# Phosphorylation sites in BRAF V600E human WM239a melanoma cells treated with the MEK inhibitor trametinib (rows 1–226 of 452)

WM239a human melanoma cells stably expressing the BRAF V600E mutant, which drives constant signalling through the RAF–MEK–ERK cascade, were treated for 2 h with 1 µM trametinib or with DMSO vehicle. Trametinib is an allosteric inhibitor of MEK1 and MEK2, the kinases that phosphorylate and activate ERK1 and ERK2. The two conditions were labelled with light and heavy dimethyl tags, and phosphopeptides were enriched from whole-cell digests to measure how phosphorylation across the proteome depends on ERK pathway activity.

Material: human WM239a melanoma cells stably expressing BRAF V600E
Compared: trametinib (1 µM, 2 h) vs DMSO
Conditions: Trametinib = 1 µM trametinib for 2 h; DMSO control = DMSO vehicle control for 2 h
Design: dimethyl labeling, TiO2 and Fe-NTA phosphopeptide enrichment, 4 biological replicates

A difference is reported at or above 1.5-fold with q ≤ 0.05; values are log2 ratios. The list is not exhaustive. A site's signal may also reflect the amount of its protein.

Of 16104 phosphorylation sites compared, 41 were higher and 411 lower in “Trametinib” than in “DMSO control”.

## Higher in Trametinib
AP1G2 S151 AP-1 complex subunit gamma-like 2 [O75843]	+5.4, 4/4 agree, q=0.01
TBC1D4 S591 TBC1 domain family member 4 [O60343]	+5.0, 4/4 agree, q=0.01
MED1 S784 Mediator of RNA polymerase II transcription subunit 1 [Q15648]	+4.8, 4/4 agree, q=0.01
PRRC2B S740 Protein PRRC2B [Q5JSZ5]	+4.4, 2/2 agree, q=0.04
MAST3 S847 Microtubule-associated serine/threonine-protein kinase 3 [O60307]	+4.1, 3/3 agree, q=0.02
PLEKHG3 S1040 Pleckstrin homology domain-containing family G member 3 [A1L390]	+3.5, 4/4 agree, q=0.01
ERBB2 S1054 Receptor tyrosine-protein kinase erbB-2 [P04626]	+3.3, 4/4 agree, q=0.01
AFDN S1172 Afadin [P55196]	+3.1, 4/4 agree, q=0.02
OSTF1 S213 Osteoclast-stimulating factor 1 [Q92882]	+2.9, 3/3 agree, q=0.02
WASHC4 Y491 WASH complex subunit 4 [Q2M389]	+2.8, 3/3 agree, q=0.05
STRN3 S229 Striatin-3 [Q13033]	+2.8, 4/4 agree, q=0.02
SP100 S451 Nuclear autoantigen Sp-100 [P23497]	+2.7, 4/4 agree, q=0.04
NIBAN2 S624 Protein Niban 2 [Q96TA1]	+2.7, 4/4 agree, q=0.02
DBN1 S272 Drebrin [Q16643]	+2.7, 3/3 agree, q=0.03
MTCL2 S881 Microtubule cross-linking factor 2 [O94964]	+2.6, 4/4 agree, q=0.02
TNKS1BP1 S494 182 kDa tankyrase-1-binding protein [Q9C0C2]	+2.4, 4/4 agree, q=0.01
DENND2B S48 DENN domain-containing protein 2B [P78524]	+2.2, 3/3 agree, q=0.04
ERBB2 S1083 Receptor tyrosine-protein kinase erbB-2 [P04626]	+2.0, 3/3 agree, q=0.04
FRS2 T132 Fibroblast growth factor receptor substrate 2 [Q8WU20]	+1.9, 4/4 agree, q=0.04
MAST2 S1362 Microtubule-associated serine/threonine-protein kinase 2 [Q6P0Q8]	+1.9, 3/3 agree, q=0.04
NCKAP5L S571 Nck-associated protein 5-like [Q9HCH0]	+1.9, 4/4 agree, q=0.03
EIF4B S409 Eukaryotic translation initiation factor 4B [P23588]	+1.8, 4/4 agree, q=0.03
PTPN12 T578 Tyrosine-protein phosphatase non-receptor type 12 [Q05209]	+1.8, 4/4 agree, q=0.02
IBTK S1004 Inhibitor of Bruton tyrosine kinase [Q9P2D0]	+1.7, 4/4 agree, q=0.03
DMTN S92 Dematin [Q08495]	+1.7, 4/4 agree, q=0.02
TULP4 S577 Tubby-related protein 4 [Q9NRJ4]	+1.6, 4/4 agree, q=0.02
SOS1 S1210 Son of sevenless homolog 1 [Q07889]	+1.5, 4/4 agree, q=0.03
ATXN1L T330 Ataxin-1-like [P0C7T5]	+1.5, 4/4 agree, q=0.03
TMEM94 S221 Transmembrane protein 94 [Q12767]	+1.5, 4/4 agree, q=0.04
SENP6 S335 and/or S336 Sentrin-specific protease 6 [Q9GZR1]	+1.4, 4/4 agree, q=0.05
NAP1L4 S12 Nucleosome assembly protein 1-like 4 [Q99733]	+1.4, 4/4 agree, q=0.03
ZC3H7B S217 Zinc finger CCCH domain-containing protein 7B [Q9UGR2]	+1.4, 4/4 agree, q=0.03
BLTP1 S1301 Bridge-like lipid transfer protein family member 1 [Q2LD37]	+1.3, 4/4 agree, q=0.03
BAG3 S386 BAG family molecular chaperone regulator 3 [O95817]	+1.3, 4/4 agree, q=0.03
PRRC2A S1120 Protein PRRC2A [P48634]	+1.2, 4/4 agree, q=0.04
MAP1B S1793 Microtubule-associated protein 1B [P46821]	+1.2, 4/4 agree, q=0.04
FKBP15 S1114 FK506-binding protein 15 [Q5T1M5]	+1.1, 4/4 agree, q=0.04
NFIX S268 Nuclear factor 1 X-type [Q14938]	+1.1, 4/4 agree, q=0.05
CLSPN S846 Claspin [Q9HAW4]	+1.1, 4/4 agree, q=0.05
NCOR2 S121 Nuclear receptor corepressor 2 [Q9Y618]	+1.1, 4/4 agree, q=0.05
TBC1D5 S564 TBC1 domain family member 5 [Q92609]	+1.0, 4/4 agree, q=0.05

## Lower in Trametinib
MIB2 S144 E3 ubiquitin-protein ligase MIB2 [Q96AX9]	-8.0, 3/3 agree, q=0.02
ARHGEF18 S1348 Rho guanine nucleotide exchange factor 18 [Q6ZSZ5]	-6.9, 4/4 agree, q=0.009
PRRC2B S226 Protein PRRC2B [Q5JSZ5]	-6.6, 4/4 agree, q=0.01
NCAPD2 S1330 Condensin complex subunit 1 [Q15021]	-6.1, 4/4 agree, q=0.009
NUMA1 S367 Nuclear mitotic apparatus protein 1 [Q14980]	-6.1, 3/3 agree, q=0.03
ATP13A2 S151 Polyamine-transporting ATPase 13A2 [Q9NQ11]	-6.0, 3/3 agree, q=0.05
L3MBTL2 S304 Lethal(3)malignant brain tumor-like protein 2 [Q969R5]	-5.6, 4/4 agree, q=0.009
DOT1L S786 Histone-lysine N-methyltransferase, H3 lysine-79 specific [Q8TEK3]	-5.5, 4/4 agree, q=0.01
AHNAK S135 Neuroblast differentiation-associated protein AHNAK [Q09666]	-5.5, 4/4 agree, q=0.01
PCM1 S384 Pericentriolar material 1 protein [Q15154]	-5.4, 2/2 agree, q=0.04
MAP7D2 T551 MAP7 domain-containing protein 2 [Q96T17]	-5.1, 4/4 agree, q=0.02
TPR T2116 Nucleoprotein TPR [P12270]	-5.1, 4/4 agree, q=0.01
ARHGEF12 T703 Rho guanine nucleotide exchange factor 12 [Q9NZN5]	-5.0, 4/4 agree, q=0.01
TNS3 Y780 Tensin-3 [Q68CZ2]	-5.0, 2/2 agree, q=0.05
SETD2 S624 Histone-lysine N-methyltransferase SETD2 [Q9BYW2]	-4.9, 4/4 agree, q=0.03
RPS6KA1 S45 Ribosomal protein S6 kinase alpha-1 [Q15418]	-4.8, 3/3 agree, q=0.02
PHLDB1 S310 and/or S314 Pleckstrin homology-like domain family B member 1 [Q86UU1]	-4.6, 3/3 agree, q=0.02
DDI2 S194 Protein DDI1 homolog 2 [Q5TDH0]	-4.5, 4/4 agree, q=0.01
TPR T2137 Nucleoprotein TPR [P12270]	-4.4, 4/4 agree, q=0.01
RAB3GAP1 S537 Rab3 GTPase-activating protein catalytic subunit [Q15042]	-4.4, 4/4 agree, q=0.01
PAPOLG S708 Poly(A) polymerase gamma [Q9BWT3]	-4.3, 4/4 agree, q=0.01
ETS1 T38 Protein C-ets-1 [P14921]	-4.3, 4/4 agree, q=0.01
ARHGAP5 S590 Rho GTPase-activating protein 5 [Q13017]	-4.3, 3/3 agree, q=0.03
MYCBP2 S2687 E3 ubiquitin-protein ligase MYCBP2 [O75592]	-4.2, 3/3 agree, q=0.02
MAP3K3 S337 Mitogen-activated protein kinase kinase kinase 3 [Q99759]	-4.2, 4/4 agree, q=0.03
DUSP6 T240 Dual specificity protein phosphatase 6 [Q16828]	-4.1, 4/4 agree, q=0.01
SNTB1 S225 Beta-1-syntrophin [Q13884]	-4.0, 4/4 agree, q=0.01
CHD8 S1424 Chromodomain-helicase-DNA-binding protein 8 [Q9HCK8]	-4.0, 3/3 agree, q=0.04
MAPK3 Y204 Mitogen-activated protein kinase 3 [P27361]	-4.0, 4/4 agree, q=0.02
DUSP6 S351 Dual specificity protein phosphatase 6 [Q16828]	-4.0, 4/4 agree, q=0.01
ACACA S23 Acetyl-CoA carboxylase 1 [Q13085]	-3.9, 4/4 agree, q=0.01
IER3 S31 Radiation-inducible immediate-early gene IEX-1 [P46695]	-3.9, 4/4 agree, q=0.01
PLEC S4406 Plectin [Q15149]	-3.9, 4/4 agree, q=0.02
GGA2 S177 ADP-ribosylation factor-binding protein GGA2 [Q9UJY4]	-3.9, 4/4 agree, q=0.01
CIC S1514 Protein capicua homolog [Q96RK0]	-3.8, 4/4 agree, q=0.01
RPS6KA5 S381 Ribosomal protein S6 kinase alpha-5 [O75582]	-3.8, 3/3 agree, q=0.02
GGA2 S400 ADP-ribosylation factor-binding protein GGA2 [Q9UJY4]	-3.8, 4/4 agree, q=0.05
KIF15 S1141 Kinesin-like protein KIF15 [Q9NS87]	-3.8, 4/4 agree, q=0.03
CEP170 S1270 Centrosomal protein of 170 kDa [Q5SW79]	-3.8, 4/4 agree, q=0.03
MAPK1 Y187 Mitogen-activated protein kinase 1 [P28482]	-3.8, 4/4 agree, q=0.01
MRTFB S66 Myocardin-related transcription factor B [Q9ULH7]	-3.7, 4/4 agree, q=0.01
DUSP4 S345 Dual specificity protein phosphatase 4 [Q13115]	-3.7, 4/4 agree, q=0.01
CHD8 S1420 Chromodomain-helicase-DNA-binding protein 8 [Q9HCK8]	-3.6, 3/3 agree, q=0.03
ZC3H7B T224 Zinc finger CCCH domain-containing protein 7B [Q9UGR2]	-3.6, 4/4 agree, q=0.01
CDC42EP4 S174 Cdc42 effector protein 4 [Q9H3Q1]	-3.6, 4/4 agree, q=0.02
MAP2 T258 Microtubule-associated protein 2 [P11137]	-3.6, 3/3 agree, q=0.03
ZNF362 S404 Zinc finger protein 362 [Q5T0B9]	-3.6, 4/4 agree, q=0.01
TACC1 S276 Transforming acidic coiled-coil-containing protein 1 [O75410]	-3.6, 4/4 agree, q=0.01
LEMD2 S499 LEM domain-containing protein 2 [Q8NC56]	-3.6, 4/4 agree, q=0.02
SLMAP S148 Sarcolemmal membrane-associated protein [Q14BN4]	-3.5, 3/3 agree, q=0.02
RPS6KA2 S377 Ribosomal protein S6 kinase alpha-2 [Q15349]	-3.5, 4/4 agree, q=0.03
ETV3 S139 ETS translocation variant 3 [P41162]	-3.5, 4/4 agree, q=0.01
MAP2 T290 Microtubule-associated protein 2 [P11137]	-3.5, 4/4 agree, q=0.03
PPP1R12A S507 Protein phosphatase 1 regulatory subunit 12A [O14974]	-3.5, 4/4 agree, q=0.03
RHBDF1 S346 Inactive rhomboid protein 1 [Q96CC6]	-3.5, 4/4 agree, q=0.02
TPR S2155 Nucleoprotein TPR [P12270]	-3.5, 4/4 agree, q=0.01
SIPA1L2 S284 Signal-induced proliferation-associated 1-like protein 2 [Q9P2F8]	-3.5, 3/3 agree, q=0.03
PHF2 S625 Lysine-specific demethylase PHF2 [O75151]	-3.4, 4/4 agree, q=0.02
PIKFYVE S20 1-phosphatidylinositol 3-phosphate 5-kinase [Q9Y2I7]	-3.4, 4/4 agree, q=0.01
LRRFIP1 S766 Leucine-rich repeat flightless-interacting protein 1 [Q32MZ4]	-3.4, 4/4 agree, q=0.03
LRRC41 S276 Leucine-rich repeat-containing protein 41 [Q15345]	-3.4, 3/3 agree, q=0.02
RPS6KA3 S386 Ribosomal protein S6 kinase alpha-3 [P51812]	-3.4, 4/4 agree, q=0.01
LAD1 S272 Ladinin-1 [O00515]	-3.4, 3/3 agree, q=0.03
STRN4 T377 Striatin-4 [Q9NRL3]	-3.4, 4/4 agree, q=0.02
ERF S137 ETS domain-containing transcription factor ERF [P50548]	-3.3, 3/3 agree, q=0.03
NPHP3 S1308 Nephrocystin-3 [Q7Z494]	-3.3, 3/3 agree, q=0.02
ZYX S143 Zyxin [Q15942]	-3.3, 4/4 agree, q=0.01
ARHGEF35 S450 Rho guanine nucleotide exchange factor 35 [A5YM69]	-3.3, 4/4 agree, q=0.02
VIM S7 Vimentin [P08670]	-3.3, 4/4 agree, q=0.02
TANC1 S1668 Protein TANC1 [Q9C0D5]	-3.3, 4/4 agree, q=0.02
ATXN1L S62 Ataxin-1-like [P0C7T5]	-3.3, 4/4 agree, q=0.01
AHNAK S5110 Neuroblast differentiation-associated protein AHNAK [Q09666]	-3.2, 4/4 agree, q=0.01
ARHGEF2 T679 Rho guanine nucleotide exchange factor 2 [Q92974]	-3.2, 4/4 agree, q=0.03
TRIM33 S1119 E3 ubiquitin-protein ligase TRIM33 [Q9UPN9]	-3.2, 4/4 agree, q=0.03
AHNAK S2397 Neuroblast differentiation-associated protein AHNAK [Q09666]	-3.2, 4/4 agree, q=0.01
RPS6KA3 S375 Ribosomal protein S6 kinase alpha-3 [P51812]	-3.2, 4/4 agree, q=0.01
SLC26A6 S752 Solute carrier family 26 member 6 [Q9BXS9]	-3.2, 3/3 agree, q=0.05
YBX2 S137 Y-box-binding protein 2 [Q9Y2T7]	-3.1, 4/4 agree, q=0.04
DLC1 S642 Rho GTPase-activating protein 7 [Q96QB1]	-3.1, 4/4 agree, q=0.04
DTNBP1 S11 Dysbindin [Q96EV8]	-3.1, 4/4 agree, q=0.01
CDT1 S73 DNA replication factor Cdt1 [Q9H211]	-3.1, 3/3 agree, q=0.03
PLPP6 S26 Polyisoprenoid diphosphate/phosphate phosphohydrolase PLPP6 [Q8IY26]	-3.1, 4/4 agree, q=0.02
SLC20A2 S324 Sodium-dependent phosphate transporter 2 [Q08357]	-3.1, 4/4 agree, q=0.01
HECTD1 S1384 E3 ubiquitin-protein ligase HECTD1 [Q9ULT8]	-3.1, 3/3 agree, q=0.03
GAB2 S543 GRB2-associated-binding protein 2 [Q9UQC2]	-3.1, 4/4 agree, q=0.01
DMTN S105 Dematin [Q08495]	-3.0, 3/3 agree, q=0.03
PHIP S677 PH-interacting protein [Q8WWQ0]	-3.0, 4/4 agree, q=0.01
ATAD5 S602 ATPase family AAA domain-containing protein 5 [Q96QE3]	-3.0, 3/3 agree, q=0.03
PPFIBP1 S40 Liprin-beta-1 [Q86W92]	-3.0, 4/4 agree, q=0.01
NFATC3 T343 Nuclear factor of activated T-cells, cytoplasmic 3 [Q12968]	-3.0, 4/4 agree, q=0.02
CTTNBP2NL S563 CTTNBP2 N-terminal-like protein [Q9P2B4]	-3.0, 4/4 agree, q=0.01
WASHC2A S478 WASH complex subunit 2A [Q641Q2]	-3.0, 4/4 agree, q=0.02
TMEM230 S23 Transmembrane protein 230 [Q96A57]	-3.0, 4/4 agree, q=0.02
ARHGAP32 S863 Rho GTPase-activating protein 32 [A7KAX9]	-3.0, 4/4 agree, q=0.03
LIN9 S65 Protein lin-9 homolog [Q5TKA1]	-3.0, 3/3 agree, q=0.03
PALM2AKAP2 S979 PALM2-AKAP2 fusion protein [Q9Y2D5]	-3.0, 4/4 agree, q=0.02
ELK1 S422 ETS domain-containing protein Elk-1 [P19419]	-3.0, 3/3 agree, q=0.03
WDR62 S49 WD repeat-containing protein 62 [O43379]	-3.0, 4/4 agree, q=0.01
PPIP5K2 S1091 Inositol hexakisphosphate and diphosphoinositol-pentakisphosphate kinase 2 [O43314]	-3.0, 3/3 agree, q=0.04
RPS6KA5 S376 Ribosomal protein S6 kinase alpha-5 [O75582]	-3.0, 4/4 agree, q=0.01
AHNAK S3426 Neuroblast differentiation-associated protein AHNAK [Q09666]	-2.9, 4/4 agree, q=0.01
RAPH1 S856 Ras-associated and pleckstrin homology domains-containing protein 1 [Q70E73]	-2.9, 3/3 agree, q=0.04
MAP2 S315 Microtubule-associated protein 2 [P11137]	-2.9, 4/4 agree, q=0.01
TNIP1 S77 TNFAIP3-interacting protein 1 [Q15025]	-2.9, 4/4 agree, q=0.02
WIPF1 S342 WAS/WASL-interacting protein family member 1 [O43516]	-2.9, 4/4 agree, q=0.02
RANBP2 T2504 E3 SUMO-protein ligase RanBP2 [P49792]	-2.9, 3/3 agree, q=0.03
NASP S176 Nuclear autoantigenic sperm protein [P49321]	-2.9, 3/3 agree, q=0.04
PARP4 S1186 Protein mono-ADP-ribosyltransferase PARP4 [Q9UKK3]	-2.9, 4/4 agree, q=0.02
UBAP2L T844 Ubiquitin-associated protein 2-like [Q14157]	-2.9, 3/3 agree, q=0.03
ARHGEF11 S14 Rho guanine nucleotide exchange factor 11 [O15085]	-2.9, 4/4 agree, q=0.02
ETV4 S140 ETS translocation variant 4 [P43268]	-2.9, 3/3 agree, q=0.03
AGAP1 S605 Arf-GAP with GTPase, ANK repeat and PH domain-containing protein 1 [Q9UPQ3]	-2.9, 4/4 agree, q=0.01
RAI1 T1068 Retinoic acid-induced protein 1 [Q7Z5J4]	-2.9, 4/4 agree, q=0.05
CDC27 S364 Cell division cycle protein 27 homolog [P30260]	-2.9, 4/4 agree, q=0.02
STK17B S10 Serine/threonine-protein kinase 17B [O94768]	-2.8, 3/3 agree, q=0.03
FRS2 S327 Fibroblast growth factor receptor substrate 2 [Q8WU20]	-2.8, 3/3 agree, q=0.04
ZNF598 S437 E3 ubiquitin-protein ligase ZNF598 [Q86UK7]	-2.8, 3/3 agree, q=0.03
DYNC1LI1 T513 Cytoplasmic dynein 1 light intermediate chain 1 [Q9Y6G9]	-2.8, 4/4 agree, q=0.04
AHNAK S5099 Neuroblast differentiation-associated protein AHNAK [Q09666]	-2.8, 4/4 agree, q=0.02
BOD1L1 S635 Biorientation of chromosomes in cell division protein 1-like 1 [Q8NFC6]	-2.8, 4/4 agree, q=0.02
ERF T526 ETS domain-containing transcription factor ERF [P50548]	-2.8, 4/4 agree, q=0.02
SRCAP S2840 Helicase SRCAP [Q6ZRS2]	-2.7, 3/3 agree, q=0.03
USP10 S226 Ubiquitin carboxyl-terminal hydrolase 10 [Q14694]	-2.7, 3/3 agree, q=0.05
PRRC2B S166 Protein PRRC2B [Q5JSZ5]	-2.7, 4/4 agree, q=0.01
NFATC3 S344 Nuclear factor of activated T-cells, cytoplasmic 3 [Q12968]	-2.7, 4/4 agree, q=0.03
MACF1 S1376 Microtubule-actin cross-linking factor 1, isoforms 1/2/3/4/5 [Q9UPN3]	-2.7, 4/4 agree, q=0.01
GGA2 S327 ADP-ribosylation factor-binding protein GGA2 [Q9UJY4]	-2.7, 4/4 agree, q=0.01
TMF1 S77 TATA element modulatory factor [P82094]	-2.7, 4/4 agree, q=0.01
TNS2 S1000 Tensin-2 [Q63HR2]	-2.7, 4/4 agree, q=0.02
RPS6KA1 S380 Ribosomal protein S6 kinase alpha-1 [Q15418]	-2.7, 4/4 agree, q=0.01
TSC22D4 S279 TSC22 domain family protein 4 [Q9Y3Q8]	-2.7, 4/4 agree, q=0.02
ARHGAP5 S1124 Rho GTPase-activating protein 5 [Q13017]	-2.7, 4/4 agree, q=0.02
MARCKS S118 Myristoylated alanine-rich C-kinase substrate [P29966]	-2.7, 4/4 agree, q=0.02
RANBP2 S1869 E3 SUMO-protein ligase RanBP2 [P49792]	-2.6, 4/4 agree, q=0.02
SNX2 T104 Sorting nexin-2 [O60749]	-2.6, 4/4 agree, q=0.02
DGCR2 S381 Integral membrane protein DGCR2/IDD [P98153]	-2.6, 4/4 agree, q=0.03
RAD18 S103 E3 ubiquitin-protein ligase RAD18 [Q9NS91]	-2.6, 4/4 agree, q=0.04
THOC5 T328 THO complex subunit 5 [Q13769]	-2.6, 4/4 agree, q=0.02
UBAP1 S205 Ubiquitin-associated protein 1 [Q9NZ09]	-2.6, 4/4 agree, q=0.02
GAB2 T319 GRB2-associated-binding protein 2 [Q9UQC2]	-2.6, 4/4 agree, q=0.03
PTPN13 S215 Tyrosine-protein phosphatase non-receptor type 13 [Q12923]	-2.6, 3/3 agree, q=0.03
MAP1A T504 Microtubule-associated protein 1A [P78559]	-2.6, 4/4 agree, q=0.04
RAF1 S642 RAF proto-oncogene serine/threonine-protein kinase [P04049]	-2.6, 4/4 agree, q=0.03
WASHC2C S478 WASH complex subunit 2C [Q9Y4E1]	-2.6, 4/4 agree, q=0.02
MAST2 S209 Microtubule-associated serine/threonine-protein kinase 2 [Q6P0Q8]	-2.6, 4/4 agree, q=0.02
SPECC1L S868 Cytospin-A [Q69YQ0]	-2.6, 4/4 agree, q=0.02
TNRC6B S803 Trinucleotide repeat-containing gene 6B protein [Q9UPQ9]	-2.5, 4/4 agree, q=0.04
CBLB S977 E3 ubiquitin-protein ligase CBL-B [Q13191]	-2.5, 4/4 agree, q=0.01
RPS6KA1 S732 Ribosomal protein S6 kinase alpha-1 [Q15418]	-2.5, 3/3 agree, q=0.03
TNKS1BP1 S228 182 kDa tankyrase-1-binding protein [Q9C0C2]	-2.5, 4/4 agree, q=0.02
ARHGEF18 S1312 Rho guanine nucleotide exchange factor 18 [Q6ZSZ5]	-2.5, 4/4 agree, q=0.02
RIN1 S258 Ras and Rab interactor 1 [Q13671]	-2.5, 4/4 agree, q=0.02
MAP2 S311 Microtubule-associated protein 2 [P11137]	-2.5, 4/4 agree, q=0.03
SCRIB S1223 Protein scribble homolog [Q14160]	-2.5, 4/4 agree, q=0.03
STIM2 S697 Stromal interaction molecule 2 [Q9P246]	-2.5, 4/4 agree, q=0.02
NAV3 S1482 Neuron navigator 3 [Q8IVL0]	-2.5, 4/4 agree, q=0.04
TRAK2 S84 Trafficking kinesin-binding protein 2 [O60296]	-2.5, 4/4 agree, q=0.02
MAP2 S788 Microtubule-associated protein 2 [P11137]	-2.5, 4/4 agree, q=0.03
UBAP1 S146 Ubiquitin-associated protein 1 [Q9NZ09]	-2.5, 4/4 agree, q=0.02
RC3H2 S808 Roquin-2 [Q9HBD1]	-2.4, 4/4 agree, q=0.02
NCBP1 S22 Nuclear cap-binding protein subunit 1 [Q09161]	-2.4, 4/4 agree, q=0.02
TACC2 S2359 Transforming acidic coiled-coil-containing protein 2 [O95359]	-2.4, 4/4 agree, q=0.02
CRTC2 T458 CREB-regulated transcription coactivator 2 [Q53ET0]	-2.4, 3/3 agree, q=0.04
ARHGEF11 S556 Rho guanine nucleotide exchange factor 11 [O15085]	-2.4, 4/4 agree, q=0.02
DAB2IP S842 Disabled homolog 2-interacting protein [Q5VWQ8]	-2.4, 3/3 agree, q=0.04
ITPKB S43 Inositol-trisphosphate 3-kinase B [P27987]	-2.4, 4/4 agree, q=0.04
ZFC3H1 S352 Zinc finger C3H1 domain-containing protein [O60293]	-2.4, 4/4 agree, q=0.02
LMO7 S805 LIM domain only protein 7 [Q8WWI1]	-2.4, 4/4 agree, q=0.02
PPFIBP1 T39 Liprin-beta-1 [Q86W92]	-2.4, 4/4 agree, q=0.05
CEP170 T174 Centrosomal protein of 170 kDa [Q5SW79]	-2.4, 4/4 agree, q=0.02
STMN1 S25 Stathmin [P16949]	-2.4, 4/4 agree, q=0.02
DMXL2 S2197 DmX-like protein 2 [Q8TDJ6]	-2.4, 4/4 agree, q=0.02
TRIM47 S588 E3 ubiquitin-protein ligase TRIM47 [Q96LD4]	-2.4, 4/4 agree, q=0.02
SOS1 T1263 Son of sevenless homolog 1 [Q07889]	-2.4, 4/4 agree, q=0.02
USP8 S452 Ubiquitin carboxyl-terminal hydrolase 8 [P40818]	-2.3, 4/4 agree, q=0.02
MAP7D3 S524 MAP7 domain-containing protein 3 [Q8IWC1]	-2.3, 4/4 agree, q=0.02
MICALL1 S309 MICAL-like protein 1 [Q8N3F8]	-2.3, 3/3 agree, q=0.04
LAD1 S64 Ladinin-1 [O00515]	-2.3, 4/4 agree, q=0.03
MLPH S191 Melanophilin [Q9BV36]	-2.3, 4/4 agree, q=0.02
STK10 T952 Serine/threonine-protein kinase 10 [O94804]	-2.3, 4/4 agree, q=0.03
DOCK5 S1756 Dedicator of cytokinesis protein 5 [Q9H7D0]	-2.3, 4/4 agree, q=0.02
SSH1 S897 Protein phosphatase Slingshot homolog 1 [Q8WYL5]	-2.3, 4/4 agree, q=0.02
AUP1 S288 Lipid droplet-regulating VLDL assembly factor AUP1 [Q9Y679]	-2.3, 4/4 agree, q=0.02
RTN3 S246 Reticulon-3 [O95197]	-2.3, 4/4 agree, q=0.02
KIF18B S633 Kinesin-like protein KIF18B [Q86Y91]	-2.3, 4/4 agree, q=0.02

Among the sites reduced under trametinib are the activation-loop tyrosine of ERK1 (MAPK3 Y204), a site on the ERK-activated kinase RSK1 (RPS6KA1), the ERK phosphatase DUSP6 and the transcription factor ETS1 at T38. These proteins sit directly in or downstream of the MEK–ERK pathway. Sites on ERBB2 and FRS2 are higher after treatment, which may reflect relief of ERK-dependent negative feedback on receptor signalling.